# Bacteroides thetaiotaomicron DUF3137 domain-containing protein (BT_1898) [Q8A6I6]

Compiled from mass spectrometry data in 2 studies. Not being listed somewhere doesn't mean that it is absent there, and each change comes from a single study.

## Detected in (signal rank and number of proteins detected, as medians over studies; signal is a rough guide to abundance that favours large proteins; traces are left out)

cultured cells [no. 1400 of 2000 (1 study)]
cultured cells (Bacteroides thetaiotaomicron with Agathobacter rectalis) [no. 1400 of 2000 (1 study)]

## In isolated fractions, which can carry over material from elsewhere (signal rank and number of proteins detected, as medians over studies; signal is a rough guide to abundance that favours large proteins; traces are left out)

cultured cells, membranes [no. 640 of 3200 (1 study)]